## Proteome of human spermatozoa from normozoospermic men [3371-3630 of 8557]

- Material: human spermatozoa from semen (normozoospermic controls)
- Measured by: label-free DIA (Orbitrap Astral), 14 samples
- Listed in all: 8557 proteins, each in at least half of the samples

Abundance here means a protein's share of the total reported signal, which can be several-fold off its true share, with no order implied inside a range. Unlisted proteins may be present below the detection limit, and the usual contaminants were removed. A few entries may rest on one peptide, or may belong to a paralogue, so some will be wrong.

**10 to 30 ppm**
- Lysophosphatidylserine lipase ABHD12 (ABHD12) [Q8N2K0]
- BRISC complex subunit Abraxas 2 (ABRAXAS2) [Q15018]
- 3-ketoacyl-CoA thiolase, peroxisomal (ACAA1) [P09110]
- Angiotensin-converting enzyme 2 (ACE2) [Q9BYF1]
- Malonate--CoA ligase ACSF3, mitochondrial (ACSF3) [Q4G176]
- Beta-actin-like protein 2 (ACTBL2) [Q562R1]
- Actin-like protein 6A (ACTL6A) [O96019]
- Alpha-adducin (ADD1) [P35611]
- Acireductone dioxygenase (ADI1) [Q9BV57]
- Adipogenesis regulatory factor (ADIRF) [Q15847]
- ATPase family gene 2 protein homolog B (AFG2B) [Q9BVQ7]
- 1-acyl-sn-glycerol-3-phosphate acyltransferase alpha (AGPAT1) [Q99943]
- Angiotensinogen (AGT) [P01019]
- Cytosolic 10-formyltetrahydrofolate dehydrogenase (ALDH1L1) [O75891]
- Alkaline phosphatase, tissue-nonspecific isozyme (ALPL) [P05186]
- Alpha-amylase 1B (AMY1B/AMY1C/AMY1A) [P0DTE7]
- Archaemetzincin-2 (AMZ2) [Q86W34]
- Ankyrin repeat domain-containing protein 13A (ANKRD13A) [Q8IZ07]
- AP-1 complex subunit sigma-1A (AP1S1) [P61966]
- MICOS complex subunit MIC27 (APOOL) [Q6UXV4]
- Rho GTPase-activating protein 15 (ARHGAP15) [Q53QZ3]
- Rho GTPase-activating protein 6 (ARHGAP6) [O43182]
- Activating signal cointegrator 1 complex subunit 3 (ASCC3) [Q8N3C0]
- Aspartoacylase (ASPA) [P45381]
- Autophagy-related protein 101 (ATG101) [Q9BSB4]
- ATP synthase F(1) complex subunit epsilon, mitochondrial (ATP5F1E/ATP5F1EP2) [P56381]
- V-type proton ATPase 116 kDa subunit a 2 (ATP6V0A2) [Q9Y487]
- Phospholipid-transporting ATPase IC (ATP8B1) [O43520]
- BAR/IMD domain-containing adapter protein 2 (BAIAP2) [Q9UQB8]
- BBSome complex member BBS7 (BBS7) [Q8IWZ6]
- Protein PTHB1 (BBS9) [Q3SYG4]
- BET1 homolog (BET1) [O15155]
- Binder of sperm protein homolog 1 (BSPH1) [Q075Z2]
- UPF0696 protein C11orf68 (C11orf68) [Q9H3H3]
- Calcium/calmodulin-dependent protein kinase type 1D (CAMK1D) [Q8IU85]
- Soluble calcium-activated nucleotidase 1 (CANT1) [Q8WVQ1]
- Leucine-rich repeat transmembrane protein CCDC168 (CCDC168) [Q8NDH2]
- Coiled-coil domain-containing protein 60 (CCDC60) [Q8IWA6]
- Coiled-coil domain-containing protein 77 (CCDC77) [Q9BR77]
- CCN family member 1 (CCN1) [O00622]
- CDP-diacylglycerol--inositol 3-phosphatidyltransferase (CDIPT) [O14735]
- Cyclin-dependent kinase 18 (CDK18) [Q07002]
- Cell adhesion molecule CEACAM5 (CEACAM5) [P06731]
- Protein CEBPZOS (CEBPZOS) [A8MTT3]
- CEP295 N-terminal-like protein (CEP295NL) [Q96MC4]
- Centrosomal protein of 95 kDa (CEP95) [Q96GE4]
- Ceramide synthase 3 (CERS3) [Q8IU89]
- Cilia- and flagella-associated protein 68 (CFAP68) [Q9H5F2]
- Cingulin-like protein 1 (CGNL1) [Q0VF96]
- Mitochondrial intermembrane space import and assembly protein 40 (CHCHD4) [Q8N4Q1]
- Choline/ethanolamine kinase (CHKB) [Q9Y259]
- Charged multivesicular body protein 1a (CHMP1A) [Q9HD42]
- Methylosome subunit pICln (CLNS1A) [P54105]
- Protein cornichon homolog 1 (CNIH1) [O95406]
- CCR4-NOT transcription complex subunit 9 (CNOT9) [Q92600]
- Carboxypeptidase B (CPB1) [P15086]
- Cleavage and polyadenylation specificity factor subunit 3 (CPSF3) [Q9UKF6]
- Cysteine-rich protein 1 (CRIP1) [P50238]
- Adapter molecule crk (CRK) [P46108]
- Cartilage-associated protein (CRTAP) [O75718]
- Casein kinase I isoform delta (CSNK1D) [P48730]
- Cancer/testis antigen family 47 member B1 (CT47B1) [P0C2W7]
- C-terminal-binding protein 1 (CTBP1) [Q13363]
- Src substrate cortactin (CTTN) [Q14247]
- Cubilin (CUBN) [O60494]
- Cullin-4A (CUL4A) [Q13619]
- Cytochrome P450 4F2 (CYP4F2) [P78329]
- DDB1- and CUL4-associated factor 1 (DCAF1) [Q9Y4B6]
- DDB1- and CUL4-associated factor 10 (DCAF10) [Q5QP82]
- DDB1- and CUL4-associated factor 6 (DCAF6) [Q58WW2]
- Dephospho-CoA kinase domain-containing protein (DCAKD) [Q8WVC6]
- N(G),N(G)-dimethylarginine dimethylaminohydrolase 1 (DDAH1) [O94760]
- Epithelial discoidin domain-containing receptor 1 (DDR1) [Q08345]
- Probable ATP-dependent RNA helicase DDX17 (DDX17) [Q92841]
- Protein DGCR6L (DGCR6L) [Q9BY27]
- Protein diaphanous homolog 2 (DIAPH2) [O60879]
- DnaJ homolog subfamily C member 5B (DNAJC5B) [Q9UF47]
- Putative C-mannosyltransferase DPY19L2P1 (DPY19L2P1) [Q6NXN4]
- Dual specificity protein phosphatase 21 (DUSP21) [Q9H596]
- Dual specificity protein phosphatase 3 (DUSP3) [P51452]
- Double homeobox protein A (DUXA/DUX1/DUX4L2/…) [A6NLW8]
- Enhancer of mRNA-decapping protein 4 (EDC4) [Q6P2E9]
- Pro-epidermal growth factor (EGF) [P01133]
- EH domain-binding protein 1-like protein 1 (EHBP1L1) [Q8N3D4]
- EARP and GARP complex-interacting protein 1 (EIPR1) [Q53HC9]
- Neutrophil elastase (ELANE) [P08246]
- Engulfment and cell motility protein 2 (ELMO2) [Q96JJ3]
- Elongator complex protein 5 (ELP5) [Q8TE02]
- Epidermal growth factor receptor substrate 15-like 1 (EPS15L1) [Q9UBC2]
- Erbin (ERBIN) [Q96RT1]
- Ethanolamine kinase 1 (ETNK1) [Q9HBU6]
- Limbin (EVC2) [Q86UK5]
- Putative protein FAM47C (FAM47C) [Q5HY64]
- Peptidyl-prolyl cis-trans isomerase FKBP2 (FKBP2) [P26885]
- Flagellum-associated coiled-coil domain-containing protein 1 (FLACC1) [Q96Q35]
- Protein FMC1 homolog (FMC1) [Q96HJ9]
- Ferritin light chain (FTL) [P02792]
- G antigen 2B/2C (GAGE2B/GAGE13/GAGE2A/…) [Q13066]
- N-acetylgalactosamine-6-sulfatase (GALNS) [P34059]
- Golgi-associated RAB2 interactor protein 5A (GARIN5A) [Q6IPT2]
- Vitamin D-binding protein (GC) [P02774]
- ADP-ribosylation factor-binding protein GGA2 (GGA2) [Q9UJY4]
- ARF GTPase-activating protein GIT1 (GIT1) [Q9Y2X7]
- Golgin subfamily A member 6-like protein 6 (GOLGA6L6) [A8MZA4]
- Guanylate kinase (GUK1) [Q16774]
- HBS1-like protein (HBS1L) [Q9Y450]
- HEAT repeat-containing protein 5B (HEATR5B) [Q9P2D3]
- HLA class I histocompatibility antigen, C alpha chain (HLA-C) [P10321]
- Heterogeneous nuclear ribonucleoprotein A1 (HNRNPA1) [P09651]
- Heterogeneous nuclear ribonucleoprotein L (HNRNPL) [P14866]
- Hippocalcin-like protein 1 (HPCAL1) [P37235]
- BLOC-3 complex member HPS1 (HPS1) [Q92902]
- Estradiol 17-beta-dehydrogenase 11 (HSD17B11) [Q8NBQ5]
- Intraflagellar transport protein 25 homolog (IFT25) [Q9Y547]
- Intraflagellar transport protein 80 homolog (IFT80) [Q9P2H3]
- Indian hedgehog protein (IHH) [Q14623]
- Zinc finger protein Aiolos (IKZF3) [Q9UKT9]
- Inositol polyphosphate 4-phosphatase type II (INPP4B) [O15327]
- Kinesin-associated protein 3 (KIFAP3) [Q92845]
- Kinesin-like protein KIFC3 (KIFC3) [Q9BVG8]
- Kinesin light chain 1 (KLC1) [Q07866]
- La-related protein 1B (LARP1B) [Q659C4]
- Leucine--tRNA ligase, mitochondrial (LARS2) [Q15031]
- LEM domain-containing protein 2 (LEMD2) [Q8NC56]
- LIM and senescent cell antigen-like-containing domain protein 1 (LIMS1) [P48059]
- Protein lin-7 homolog C (LIN7C) [Q9NUP9]
- Lysosomal acid lipase/cholesteryl ester hydrolase (LIPA) [P38571]
- Lysosomal cobalamin transport escort protein LMBD1 (LMBRD1) [Q9NUN5]
- Leucine-rich repeat-containing protein 1 (LRRC1) [Q9BTT6]
- Leucine-rich repeat-containing protein 71 (LRRC71) [Q8N4P6]
- Microtubule-actin cross-linking factor 1, isoforms 1/2/3/4/5 (MACF1) [Q9UPN3]
- Protein mago nashi homolog 2 (MAGOHB) [Q96A72]
- Alpha-mannosidase 2 (MAN2A1) [Q16706]
- Alpha-mannosidase 2x (MAN2A2) [P49641]
- Microtubule-associated protein 1 light chain 3 alpha (MAP1LC3A) [Q9H492]
- Mitogen-activated protein kinase 10 (MAPK10) [P53779]
- Mitogen-activated protein kinase 13 (MAPK13) [O15264]
- Mitogen-activated protein kinase 9 (MAPK9) [P45984]
- Matrin-3 (MATR3) [P43243]
- Membrane-bound acylglycerophosphatidylinositol O-acyltransferase MBOAT7 (MBOAT7) [Q96N66]
- MTOR-associated protein MEAK7 (MEAK7) [Q6P9B6]
- Methionine aminopeptidase 2 (METAP2) [P50579]
- MOB kinase activator 3A (MOB3A) [Q96BX8]
- MORN repeat-containing protein 5 (MORN5) [Q5VZ52]
- Mitochondrial pyruvate carrier 1 (MPC1) [Q9Y5U8]
- Methylenetetrahydrofolate reductase (NADPH) (MTHFR) [P42898]
- Myb-binding protein 1A (MYBBP1A) [Q9BQG0]
- Unconventional myosin-Id (MYO1D) [O94832]
- N-alpha-acetyltransferase 25, NatB auxiliary subunit (NAA25) [Q14CX7]
- Nucleolin (NCL) [P19338]
- NADH dehydrogenase [ubiquinone] 1 alpha subcomplex subunit 6 (NDUFA6) [P56556]
- Serine/threonine-protein kinase Nek7 (NEK7) [Q8TDX7]
- Nicotinamide/nicotinic acid mononucleotide adenylyltransferase 3 (NMNAT3) [Q96T66]
- NPC intracellular cholesterol transporter 1 (NPC1) [O15118]
- Nuclear pore complex-interacting protein family member B6 (NPIPB6) [E9PJ23]
- 7-methylguanosine phosphate-specific 5'-nucleotidase (NT5C3B) [Q969T7]
- NACHT domain- and WD repeat-containing protein 1 (NWD1) [Q149M9]
- Ornithine aminotransferase, mitochondrial (OAT) [P04181]
- Metalloendopeptidase OMA1, mitochondrial (OMA1) [Q96E52]
- tRNA N6-adenosine threonylcarbamoyltransferase (OSGEP) [Q9NPF4]
- Protein kinase C and casein kinase substrate in neurons protein 2 (PACSIN2) [Q9UNF0]
- Platelet-activating factor acetylhydrolase 2, cytoplasmic (PAFAH2) [Q99487]
- Protein PALS1 (PALS1) [Q8N3R9]
- PAS domain-containing serine/threonine-protein kinase (PASK) [Q96RG2]
- Pyruvate carboxylase, mitochondrial (PC) [P11498]
- Proliferating cell nuclear antigen (PCNA) [P12004]
- Programmed cell death protein 10 (PDCD10) [Q9BUL8]
- High affinity cAMP-specific and IBMX-insensitive 3',5'-cyclic phosphodiesterase 8A (PDE8A) [O60658]
- Peroxisomal targeting signal 1 receptor (PEX5) [P50542]
- Phytanoyl-CoA hydroxylase-interacting protein-like (PHYHIPL) [Q96FC7]
- Phosphatidylinositol 4-kinase alpha (PI4KA) [P42356]
- Piercer of microtubule wall 2 protein (PIERCE2) [H3BRN8]
- Polymeric immunoglobulin receptor (PIGR) [P01833]
- Type 1 phosphatidylinositol 4,5-bisphosphate 4-phosphatase (PIP4P1) [Q86T03]
- Multifunctional procollagen lysine hydroxylase and glycosyltransferase LH3 (PLOD3) [O60568]
- Phospholipid scramblase 1 (PLSCR1) [O15162]
- Phospholipid scramblase 2 (PLSCR2) [Q9NRY7]
- Protein phosphatase 1F (PPM1F) [P49593]
- Protein kinase C iota type (PRKCI) [P41743]
- Pre-mRNA-processing-splicing factor 8 (PRPF8) [Q6P2Q9]
- Protein PRRC1 (PRRC1) [Q96M27]
- Myeloblastin (PRTN3) [P24158]
- Tyrosine-protein phosphatase non-receptor type 11 (PTPN11) [Q06124]
- Peroxidasin homolog (PXDN) [Q92626]
- Ras-related protein Rab-21 (RAB21) [Q9UL25]
- Ras-related protein Rab-23 (RAB23) [Q9ULC3]
- Ras-related protein Rab-35 (RAB35) [Q15286]
- Rab-like protein 6 (RABL6) [Q3YEC7]
- Ras-related protein Rap-1A (RAP1A) [P62834]
- Rap1 GTPase-activating protein 1 (RAP1GAP) [P47736]
- Serine hydrolase RBBP9 (RBBP9) [O75884]
- RNA-binding motif protein, X chromosome (RBMX) [P38159]
- E3 ubiquitin-protein ligase RNF114 (RNF114) [Q9Y508]
- Protein rogdi homolog (ROGDI) [Q9GZN7]
- RUN and FYVE domain-containing protein 2 (RUFY2) [Q8WXA3]
- Protein S100-P (S100P) [P25815]
- Deoxynucleoside triphosphate triphosphohydrolase SAMHD1 (SAMHD1) [Q9Y3Z3]
- Protein transport protein Sec16A (SEC16A) [O15027]
- Protein transport protein Sec23A (SEC23A) [Q15436]
- Splicing factor 3B subunit 2 (SF3B2) [Q13435]
- Sideroflexin-3 (SFXN3) [Q9BWM7]
- Sigma non-opioid intracellular receptor 1 (SIGMAR1) [Q99720]
- Serine/threonine-protein kinase SIK3 (SIK3) [Q9Y2K2]
- NAD-dependent protein deacylase sirtuin-5, mitochondrial (SIRT5) [Q9NXA8]
- Long-chain fatty acid transport protein 2 (SLC27A2) [O14975]
- Sodium-coupled neutral amino acid transporter 7 (SLC38A7) [Q9NVC3]
- Choline transporter-like protein 4 (SLC44A4) [Q53GD3]
- Structural maintenance of chromosomes protein 6 (SMC6) [Q96SB8]
- Sphingomyelin phosphodiesterase (SMPD1) [P17405]
- Sorting nexin-3 (SNX3) [O60493]
- Sperm acrosome membrane-associated protein 6 (SPACA6) [W5XKT8]
- Protein SPMIP3 (SPMIP3) [Q5SVJ3]
- SPRY domain-containing protein 4 (SPRYD4) [Q8WW59]
- Signal recognition particle subunit SRP72 (SRP72) [O76094]
- Serine/arginine-rich splicing factor 3 (SRSF3) [P84103]
- STAM-binding protein (STAMBP) [O95630]
- Signal-transducing adaptor protein 2 (STAP2) [Q9UGK3]
- Syntaxin-2 (STX2) [P32856]
- TBC1 domain family member 9B (TBC1D9B) [Q66K14]
- Tectonic-3 (TCTN3) [Q6NUS6]
- Dual specificity testis-specific protein kinase 2 (TESK2) [Q96S53]
- Testis-expressed protein 52 (TEX52) [A6NCN8]
- Testis-expressed protein 53 (TEX53) [A0A1B0GU33]
- Transcription factor E3 (TFE3) [P19532]
- Transferrin receptor protein 1 (TFRC) [P02786]
- Acyl-coenzyme A thioesterase THEM4 (THEM4) [Q5T1C6]
- Fructose-2,6-bisphosphatase TIGAR (TIGAR) [Q9NQ88]
- Protein lifeguard 3 (TMBIM1) [Q969X1]
- Protein kish-B (TMEM167B) [Q9NRX6]
- Transmembrane protein 185A (TMEM185A/TMEM185B) [Q8NFB2]
- TP53-target gene 5 protein (TP53TG5) [Q9Y2B4]
- Transcription intermediary factor 1-beta (TRIM28) [Q13263]
- Tubulin polyglutamylase TTLL11 (TTLL11) [Q8NHH1]
- Tumor suppressor candidate 2 (TUSC2) [O75896]
- Ubiquitin-associated domain-containing protein 2 (UBAC2) [Q8NBM4]
- Ubiquitin-conjugating enzyme E2 H (UBE2H) [P62256]
- (E3-independent) E2 ubiquitin-conjugating enzyme (UBE2O) [Q9C0C9]
- Ubiquilin-1 (UBQLN1) [Q9UMX0]
- UBX domain-containing protein 4 (UBXN4) [Q92575]
- Protein unc-119 homolog B (UNC119B) [A6NIH7]
- Ubiquitin-related modifier 1 (URM1) [Q9BTM9]
- Ubiquitin carboxyl-terminal hydrolase 15 (USP15) [Q9Y4E8]
- Ubiquitin carboxyl-terminal hydrolase 24 (USP24) [Q9UPU5]
- Ubiquitin carboxyl-terminal hydrolase 9Y (USP9Y) [O00507]
- Vesicle-associated membrane protein 7 (VAMP7) [P51809]
- Deubiquitinating protein VCPIP1 (VCPIP1) [Q96JH7]
- Vacuolar protein sorting-associated protein 33A (VPS33A) [Q96AX1]
- Vacuolar protein sorting-associated protein 4A (VPS4A) [Q9UN37]
- Vacuolar protein sorting-associated protein 53 homolog (VPS53) [Q5VIR6]
- Vacuolar protein sorting-associated protein 8 homolog (VPS8) [Q8N3P4]
- WASH complex subunit 3 (WASHC3) [Q9Y3C0]
- WD repeat-containing protein 7 (WDR7) [Q9Y4E6]
- WD repeat-containing protein 81 (WDR81) [Q562E7]
- WD repeat-containing protein 93 (WDR93) [Q6P2C0]
- Serine/threonine-protein kinase WNK2 (WNK2) [Q9Y3S1]
- Tyrosine-protein kinase Yes (YES1) [P07947]
- Zinc finger and BTB domain-containing protein 43 (ZBTB43) [O43298]
- Palmitoyltransferase ZDHHC13 (ZDHHC13) [Q8IUH4]
- Zinc finger protein ZPR1 (ZPR1) [O75312]
- Zinc finger ZZ-type and EF-hand domain-containing protein 1 (ZZEF1) [O43149]